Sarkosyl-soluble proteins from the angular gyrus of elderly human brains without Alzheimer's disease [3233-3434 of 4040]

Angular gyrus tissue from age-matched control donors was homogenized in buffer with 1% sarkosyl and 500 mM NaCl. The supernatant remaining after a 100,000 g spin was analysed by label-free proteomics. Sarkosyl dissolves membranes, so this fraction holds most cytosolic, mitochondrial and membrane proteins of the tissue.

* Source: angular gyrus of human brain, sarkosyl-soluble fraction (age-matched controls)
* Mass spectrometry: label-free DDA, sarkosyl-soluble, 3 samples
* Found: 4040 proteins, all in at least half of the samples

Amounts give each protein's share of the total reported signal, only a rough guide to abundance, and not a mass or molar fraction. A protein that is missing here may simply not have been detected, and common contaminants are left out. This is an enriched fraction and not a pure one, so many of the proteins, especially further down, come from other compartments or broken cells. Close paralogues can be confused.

| gene | protein name | abundance (ppm) | detected in | usual location |
| --- | --- | --- | --- | --- |
| ENO3 | Beta-enolase | 22 | 3/3 | cytoplasm |
| TCP11L1 | T-complex protein 11-like protein 1 | 22 | 3/3 |  |
| APC | Adenomatous polyposis coli protein | 22 | 3/3 | cell junction and adherens junction |
| BTBD17 | BTB/POZ domain-containing protein 17 | 22 | 3/3 | secreted |
| MAEA | E3 ubiquitin-protein transferase MAEA | 22 | 3/3 | cytoplasm and nucleus |
| MRPL1 | Large ribosomal subunit protein uL1m | 22 | 3/3 | mitochondrion |
| ARPC1B | Actin-related protein 2/3 complex subunit 1B | 22 | 3/3 | cytoplasm and cytoskeleton |
| CRTC1 | CREB-regulated transcription coactivator 1 | 22 | 2/3 | cytoplasm and nucleus |
| ACBD6 | Acyl-CoA-binding domain-containing protein 6 | 22 | 3/3 | cytoplasm and nucleus |
| PIPOX | Peroxisomal sarcosine oxidase | 22 | 3/3 | peroxisome |
| CLIP1 | CAP-Gly domain-containing linker protein 1 | 22 | 3/3 | cytoplasm and cytoskeleton |
| FGFR3 | Fibroblast growth factor receptor 3 | 22 | 3/3 | cell membrane and cytoplasmic vesicle |
| FASTKD5 | FAST kinase domain-containing protein 5, mitochondrial | 22 | 3/3 | mitochondrion |
| ITGA2 | Integrin alpha-2 | 22 | 3/3 | membrane |
| NPC2 | NPC intracellular cholesterol transporter 2 | 22 | 3/3 | secreted and endoplasmic reticulum |
| SHPK | Sedoheptulokinase | 22 | 2/3 | cytoplasm |
| RAB11FIP2 | Rab11 family-interacting protein 2 | 22 | 3/3 | cell projection and phagocytic cup |
| PLAA | Phospholipase A-2-activating protein | 22 | 3/3 | nucleus and cytoplasm |
| TMEM160 | Transmembrane protein 160 | 22 | 3/3 | mitochondrion |
| TAX1BP3 | Tax1-binding protein 3 | 21 | 3/3 | cytoplasm and nucleus |
| ARFIP2 | Arfaptin-2 | 21 | 3/3 | Golgi |
| SERPINC1 | Antithrombin-III | 21 | 3/3 | secreted and extracellular space |
| CD151 | CD151 antigen | 21 | 3/3 | cell membrane |
| CTNNBL1 | Beta-catenin-like protein 1 | 21 | 3/3 | nucleus and cytoplasm |
| VPS25 | Vacuolar protein-sorting-associated protein 25 | 21 | 3/3 | cytoplasm and endosome membrane |
| OSBPL5 | Oxysterol-binding protein-related protein 5 | 21 | 2/3 | endoplasmic reticulum |
| MRPL10 | Large ribosomal subunit protein uL10m | 21 | 3/3 | mitochondrion |
| TFG | Protein TFG | 21 | 3/3 | endoplasmic reticulum |
| DDX23 | Probable ATP-dependent RNA helicase DDX23 | 21 | 3/3 | nucleus and chromosome |
| NUAK1 | NUAK family SNF1-like kinase 1 | 21 | 3/3 | nucleus and cytoplasm |
| CD14 | Monocyte differentiation antigen CD14 | 21 | 3/3 | cell membrane and secreted |
| LRPAP1 | Alpha-2-macroglobulin receptor-associated protein | 21 | 3/3 | rough endoplasmic reticulum lumen and endoplasmic reticulum |
| PAK2 | Serine/threonine-protein kinase PAK 2 | 21 | 3/3 | cytoplasm and nucleus |
| DSP | Desmoplakin | 21 | 2/3 | cell junction and desmosome |
| LRRTM2 | Leucine-rich repeat transmembrane neuronal protein 2 | 21 | 3/3 | cell membrane and postsynaptic cell membrane |
| SPRYD7 | SPRY domain-containing protein 7 | 21 | 3/3 |  |
| DPP3 | Dipeptidyl peptidase 3 | 21 | 3/3 | cytoplasm and cytosol |
| CPSF7 | Cleavage and polyadenylation specificity factor subunit 7 | 21 | 3/3 | nucleus and cytoplasm |
| SERPINI1 | Neuroserpin | 21 | 3/3 | secreted and cytoplasmic vesicle |
| PUF60 | Poly(U)-binding-splicing factor PUF60 | 21 | 3/3 | nucleus |
| ADGRA1 | Adhesion G protein-coupled receptor A1 | 21 | 3/3 | membrane |
| SEC62 | Translocation protein SEC62 | 21 | 3/3 | endoplasmic reticulum |
| ARL8A | ADP-ribosylation factor-like protein 8A | 21 | 3/3 | late endosome membrane and lysosome |
| VWA5A | von Willebrand factor A domain-containing protein 5A | 21 | 3/3 |  |
| TIMM22 | Mitochondrial import inner membrane translocase subunit Tim22 | 21 | 3/3 | mitochondrion |
| SLC25A32 | Solute carrier family 25 member 32 | 21 | 3/3 | mitochondrion |
| CYP4F2 | Cytochrome P450 4F2 | 21 | 3/3 | microsome membrane and endoplasmic reticulum |
| C4BPA | C4b-binding protein alpha chain | 21 | 3/3 | secreted |
| FAM81A | Protein FAM81A | 21 | 3/3 | postsynaptic density and cytoplasm |
| ORM1 | Alpha-1-acid glycoprotein 1 | 21 | 3/3 | secreted |
| NFKB1 | Nuclear factor NF-kappa-B p105 subunit | 21 | 3/3 | cytoplasm and nucleus |
| EPB41 | Protein 4.1 | 21 | 3/3 | cytoplasm and cytoskeleton |
| FAHD2A | Oxaloacetate tautomerase FAHD2A, mitochondrial | 21 | 3/3 | mitochondrion |
| C5 | Complement C5 | 21 | 3/3 | secreted and target cell membrane |
| ECHDC1 | Ethylmalonyl-CoA decarboxylase | 21 | 3/3 | cytoplasm and cytosol |
| SERPINH1 | Serpin H1 | 21 | 3/3 | endoplasmic reticulum |
| RANBP2 | E3 SUMO-protein ligase RanBP2 | 21 | 3/3 | nucleus and nuclear pore complex |
| CYB5R2 | NADH-cytochrome b5 reductase 2 | 21 | 3/3 |  |
| SLC25A33 | Solute carrier family 25 member 33 | 21 | 3/3 | mitochondrion |
| BCAT1 | Branched-chain-amino-acid aminotransferase, cytosolic | 21 | 3/3 | cytoplasm |
| STX6 | Syntaxin-6 | 21 | 3/3 | Golgi and recycling endosome membrane |
| CHMP2A | Charged multivesicular body protein 2a | 21 | 3/3 | late endosome membrane and nucleus |
| NT5DC1 | 5'-nucleotidase domain-containing protein 1 | 20 | 3/3 |  |
| IQSEC3 | IQ motif and SEC7 domain-containing protein 3 | 20 | 3/3 | cytoplasm and postsynaptic density |
| RAC2 | Ras-related C3 botulinum toxin substrate 2 | 20 | 3/3 | cytoplasm |
| DDAH2 | Putative hydrolase DDAH2 | 20 | 3/3 | cytoplasm and mitochondrion |
| WDR54 | WD repeat-containing protein 54 | 20 | 3/3 | vesicle and cytoplasm |
| MAST1 | Microtubule-associated serine/threonine-protein kinase 1 | 20 | 3/3 | cell membrane and cytoplasm |
| GLMN | Glomulin | 20 | 3/3 |  |
| PPP1R9A | Neurabin-1 | 20 | 3/3 | cytoplasm and cytoskeleton |
| POLR2A | DNA-directed RNA polymerase II subunit RPB1 | 20 | 3/3 | nucleus and cytoplasm |
| SHTN1 | Shootin-1 | 20 | 3/3 | perikaryon and cell projection |
| MRPS25 | Small ribosomal subunit protein mS25 | 20 | 3/3 | mitochondrion |
| NUDT4 | Diphosphoinositol polyphosphate phosphohydrolase 2 | 20 | 3/3 | cytoplasm |
| THOP1 | Thimet oligopeptidase | 20 | 3/3 | cytoplasm |
| SMOC1 | SPARC-related modular calcium-binding protein 1 | 20 | 3/3 | secreted and extracellular space |
| RBSN | Rabenosyn-5 | 20 | 3/3 | cell membrane and early endosome membrane |
| AMIGO1 | Amphoterin-induced protein 1 | 20 | 3/3 | cell membrane and perikaryon |
| MRPL13 | Large ribosomal subunit protein uL13m | 20 | 3/3 | mitochondrion |
| KCNA6 | Potassium voltage-gated channel subfamily A member 6 | 20 | 3/3 | cell membrane |
| OPLAH | 5-oxoprolinase | 20 | 3/3 | cytoplasm and cytosol |
| ATP6V1F | V-type proton ATPase subunit F | 20 | 3/3 | cytoplasmic vesicle and secretory vesicle |
| PTCD3 | Small ribosomal subunit protein mS39 | 20 | 3/3 | mitochondrion |
| NOLC1 | Nucleolar and coiled-body phosphoprotein 1 | 20 | 3/3 | nucleus and nucleolus |
| CEND1 | Cell cycle exit and neuronal differentiation protein 1 | 20 | 3/3 | membrane |
| AP3S2 | AP-3 complex subunit sigma-2 | 20 | 3/3 | Golgi and cytoplasmic vesicle membrane |
| ARFGEF1 | Brefeldin A-inhibited guanine nucleotide-exchange protein 1 | 20 | 3/3 | cytoplasm and perinuclear region |
| LRFN2 | Leucine-rich repeat and fibronectin type-III domain-containing protein 2 | 20 | 3/3 | membrane and synapse |
| PHACTR1 | Phosphatase and actin regulator 1 | 20 | 3/3 | cytoplasm and synapse |
| RAB24 | Ras-related protein Rab-24 | 20 | 3/3 | cytoplasm and cytosol |
| H1-2 | Histone H1.2 | 20 | 3/3 | nucleus and chromosome |
| MEAK7 | MTOR-associated protein MEAK7 | 20 | 3/3 | membrane and cytoplasm |
| NUP133 | Nuclear pore complex protein Nup133 | 20 | 3/3 | nucleus and nuclear pore complex |
| G3BP1 | Ras GTPase-activating protein-binding protein 1 | 20 | 3/3 | cytoplasm and cytosol |
| SLC35A4 | SLC35A4 upstream open reading frame protein | 19 | 3/3 | mitochondrion |
| NDUFAF4 | NADH dehydrogenase [ubiquinone] 1 alpha subcomplex assembly factor 4 | 19 | 3/3 | mitochondrion and membrane |
| PITPNM2 | Membrane-associated phosphatidylinositol transfer protein 2 | 19 | 3/3 | endomembrane system |
| PGAM2 | Phosphoglycerate mutase 2 | 19 | 3/3 |  |
| GOSR2 | Golgi SNAP receptor complex member 2 | 19 | 3/3 | Golgi and endoplasmic reticulum |
| CABLES2 | CDK5 and ABL1 enzyme substrate 2 | 19 | 3/3 |  |
| SLC25A29 | Mitochondrial basic amino acids transporter | 19 | 3/3 | mitochondrion |
| NLGN3 | Neuroligin-3 | 19 | 3/3 | cell membrane and synapse |
| ABHD11 | sn-1-specific diacylglycerol lipase ABHD11 | 19 | 3/3 | mitochondrion |
| FCGRT | IgG receptor FcRn large subunit p51 | 19 | 3/3 | cell membrane and endosome membrane |
| MLST8 | Target of rapamycin complex subunit LST8 | 19 | 3/3 | lysosome and cytoplasm |
| LYN | Tyrosine-protein kinase Lyn | 19 | 3/3 | cell membrane and nucleus |
| HDAC6 | Protein deacetylase HDAC6 | 19 | 3/3 | cytoplasm and cytoskeleton |
| AMT | Aminomethyltransferase, mitochondrial | 19 | 3/3 | mitochondrion |
| OTUD7B | OTU domain-containing protein 7B | 19 | 3/3 | cytoplasm and nucleus |
| AUP1 | Lipid droplet-regulating VLDL assembly factor AUP1 | 19 | 3/3 | endoplasmic reticulum and lipid droplet |
| SNRNP40 | U5 small nuclear ribonucleoprotein 40 kDa protein | 19 | 3/3 | nucleus |
| HECW1 | E3 ubiquitin-protein ligase HECW1 | 19 | 3/3 | cytoplasm |
| PYCR3 | Pyrroline-5-carboxylate reductase 3 | 19 | 3/3 | cytoplasm |
| BTBD8 | BTB/POZ domain-containing protein 8 | 19 | 3/3 | cell projection and axon |
| SRSF4 | Serine/arginine-rich splicing factor 4 | 19 | 3/3 | nucleus |
| PSMB6 | Proteasome subunit beta type-6 | 19 | 3/3 | cytoplasm and nucleus |
| PALS1 | Protein PALS1 | 19 | 3/3 | Golgi and cell membrane |
| ATG4C | Cysteine protease ATG4C | 19 | 3/3 | cytoplasm |
| NEBL | Nebulette | 19 | 3/3 | cytoplasm |
| KCNAB1 | Voltage-gated potassium channel subunit beta-1 | 19 | 3/3 | cytoplasm and membrane |
| FAM98B | Protein FAM98B | 19 | 3/3 | nucleus and cytoplasm |
| TTYH2 | Protein tweety homolog 2 | 19 | 3/3 | cell membrane |
| MRM3 | rRNA methyltransferase 3, mitochondrial | 19 | 3/3 | mitochondrion |
| PLCB4 | 1-phosphatidylinositol 4,5-bisphosphate phosphodiesterase beta-4 | 19 | 2/3 | cell membrane |
| SSH3 | Protein phosphatase Slingshot homolog 3 | 19 | 3/3 | cytoplasm and cytoskeleton |
| CAB39L | Calcium-binding protein 39-like | 19 | 3/3 |  |
| ATRN | Attractin | 19 | 3/3 | cell membrane and secreted |
| DAB2IP | Disabled homolog 2-interacting protein | 19 | 3/3 | cytoplasm and cell membrane |
| DBI | Acyl-CoA-binding protein | 19 | 3/3 | endoplasmic reticulum and Golgi |
| KIF22 | Kinesin-like protein KIF22 | 19 | 3/3 | nucleus and cytoplasm |
| SIRT3 | NAD-dependent protein deacetylase sirtuin-3, mitochondrial | 18 | 3/3 | mitochondrion |
| NT5C | 5'(3')-deoxyribonucleotidase, cytosolic type | 18 | 3/3 | cytoplasm |
| MAGI1 | Membrane-associated guanylate kinase, WW and PDZ domain-containing protein 1 | 18 | 3/3 | cell junction and tight junction |
| PEX14 | Peroxisomal membrane protein PEX14 | 18 | 3/3 | peroxisome |
| GOPC | Golgi-associated PDZ and coiled-coil motif-containing protein | 18 | 3/3 | cytoplasm and Golgi |
| ISCU | Iron-sulfur cluster assembly enzyme ISCU | 18 | 3/3 | mitochondrion and cytoplasm |
| WNK1 | Serine/threonine-protein kinase WNK1 | 18 | 3/3 | cytoplasm and nucleus |
| STUB1 | E3 ubiquitin-protein ligase CHIP | 18 | 3/3 | cytoplasm and nucleus |
| PGM2 | Phosphopentomutase | 18 | 3/3 | cytoplasm and cytosol |
| HSP90AB3P | Putative heat shock protein HSP 90-beta-3 | 18 | 3/3 | cytoplasm |
| AMN1 | Protein AMN1 homolog | 18 | 3/3 |  |
| SERAC1 | Protein SERAC1 | 18 | 3/3 | mitochondrion and endoplasmic reticulum |
| FGFR1 | Fibroblast growth factor receptor 1 | 18 | 3/3 | cell membrane and nucleus |
| HSD11B1 | 11-beta-hydroxysteroid dehydrogenase 1 | 18 | 3/3 | endoplasmic reticulum |
| ACAP2 | Arf-GAP with coiled-coil, ANK repeat and PH domain-containing protein 2 | 18 | 3/3 | cell membrane and endosome membrane |
| SIAE | Sialate O-acetylesterase | 18 | 3/3 | lysosome and cytoplasm |
| ATP13A2 | Polyamine-transporting ATPase 13A2 | 18 | 3/3 | lysosome and late endosome membrane |
| CNOT1 | CCR4-NOT transcription complex subunit 1 | 18 | 3/3 | cytoplasm and p-body |
| GNAL | Guanine nucleotide-binding protein G(olf) subunit alpha | 18 | 3/3 | cell membrane |
| BPGM | Bisphosphoglycerate mutase | 18 | 3/3 |  |
| RBM14 | RNA-binding protein 14 | 18 | 3/3 | nucleus and nucleolus |
| MCTP1 | Multiple C2 and transmembrane domain-containing protein 1 | 18 | 3/3 | cytoplasmic vesicle and secretory vesicle |
| KATNAL1 | Katanin p60 ATPase-containing subunit A-like 1 | 18 | 3/3 | cytoplasm and cytoskeleton |
| WWOX | WW domain-containing oxidoreductase | 18 | 3/3 | cytoplasm and nucleus |
| VPS41 | Vacuolar protein sorting-associated protein 41 homolog | 18 | 3/3 | endosome membrane and late endosome membrane |
| NEMF | Ribosome quality control complex subunit NEMF | 18 | 3/3 | cytoplasm and cytosol |
| MFN1 | Mitofusin-1 | 18 | 3/3 | mitochondrion and cytoplasm |
| ENTPD3 | Ectonucleoside triphosphate diphosphohydrolase 3 | 18 | 3/3 | cell membrane |
| SMARCA2 | SWI/SNF-related matrix-associated actin-dependent regulator of chromatin subfamily A member 2 | 18 | 3/3 | nucleus |
| CD109 | CD109 antigen | 18 | 3/3 | cell membrane |
| PPP1R21 | Protein phosphatase 1 regulatory subunit 21 | 18 | 3/3 | early endosome |
| SNX18 | Sorting nexin-18 | 18 | 3/3 | endomembrane system and endosome membrane |
| EIF2B5 | Translation initiation factor eIF2B subunit epsilon | 18 | 3/3 | cytoplasm and cytosol |
| COPZ1 | Coatomer subunit zeta-1 | 18 | 3/3 | cytoplasm and Golgi |
| NIBAN1 | Protein Niban 1 | 18 | 3/3 | cytoplasm and membrane |
| SMC1A | Structural maintenance of chromosomes protein 1A | 18 | 3/3 | nucleus and chromosome |
| TMEM132B | Transmembrane protein 132B | 18 | 3/3 | membrane |
| COMMD2 | COMM domain-containing protein 2 | 18 | 3/3 | cytoplasm |
| PABPC1L2A | Polyadenylate-binding protein 1-like 2 | 18 | 3/3 |  |
| MTARC1 | Mitochondrial amidoxime-reducing component 1 | 18 | 3/3 | mitochondrion and membrane |
| NUP205 | Nuclear pore complex protein Nup205 | 18 | 3/3 | nucleus and nuclear pore complex |
| PROB1 | Proline-rich basic protein 1 | 18 | 3/3 |  |
| BCR | Breakpoint cluster region protein | 18 | 3/3 | postsynaptic density and cell projection |
| GNS | N-acetylglucosamine-6-sulfatase | 18 | 3/3 | lysosome |
| NTNG2 | Netrin-G2 | 18 | 3/3 | cell membrane |
| AGO3 | Protein argonaute-3 | 18 | 3/3 | cytoplasm and p-body |
| EFEMP1 | EGF-containing fibulin-like extracellular matrix protein 1 | 18 | 3/3 | secreted and extracellular space |
| CACNB3 | Voltage-dependent L-type calcium channel subunit beta-3 | 18 | 3/3 | cytoplasm |
| TRIM47 | E3 ubiquitin-protein ligase TRIM47 | 18 | 3/3 | cytoplasm and nucleus |
| OGFRL1 | Opioid growth factor receptor-like protein 1 | 18 | 3/3 |  |
| SARM1 | NAD(+) hydrolase SARM1 | 18 | 3/3 | cytoplasm and cell projection |
| PDPR | Pyruvate dehydrogenase phosphatase regulatory subunit, mitochondrial | 18 | 2/3 | mitochondrion |
| TMED1 | Transmembrane emp24 domain-containing protein 1 | 17 | 3/3 | cell membrane and endoplasmic reticulum |
| TELO2 | Telomere length regulation protein TEL2 homolog | 17 | 2/3 | cytoplasm and membrane |
| RPS6KA3 | Ribosomal protein S6 kinase alpha-3 | 17 | 3/3 | nucleus and cytoplasm |
| POLR2C | DNA-directed RNA polymerase II subunit RPB3 | 17 | 3/3 | nucleus |
| PTPRU | Receptor-type tyrosine-protein phosphatase U | 17 | 3/3 | cell junction and cell membrane |
| SCRIB | Protein scribble homolog | 17 | 3/3 | cell membrane and cell junction |
| GM2A | Ganglioside GM2 activator | 17 | 2/3 | lysosome |
| CLCN3 | H(+)/Cl(-) exchange transporter 3 | 17 | 2/3 | early endosome membrane and late endosome membrane |
| CCIN | Calicin | 17 | 2/3 | cytoplasm and cytoskeleton |
| COMMD5 | COMM domain-containing protein 5 | 17 | 3/3 | cytoplasm and nucleus |
| ICMT | Protein-S-isoprenylcysteine O-methyltransferase | 17 | 3/3 | endoplasmic reticulum |
| NLN | Neurolysin, mitochondrial | 17 | 3/3 | mitochondrion and cytoplasm |
| DIDO1 | Death-inducer obliterator 1 | 17 | 3/3 | cytoplasm and nucleus |
| LIPA | Lysosomal acid lipase/cholesteryl ester hydrolase | 17 | 3/3 | lysosome |
| MRPS16 | Small ribosomal subunit protein bS16m | 17 | 3/3 | mitochondrion |
| CSK | Tyrosine-protein kinase CSK | 17 | 3/3 | cytoplasm and cell membrane |
| RIGI | Antiviral innate immune response receptor RIG-I | 17 | 3/3 | cytoplasm and cell projection |
| TFCP2 | Alpha-globin transcription factor CP2 | 17 | 3/3 | nucleus |
| ERBIN | Erbin | 17 | 3/3 | cell junction and hemidesmosome |
| C15orf61 | Uncharacterized protein C15orf61 | 17 | 3/3 | secreted |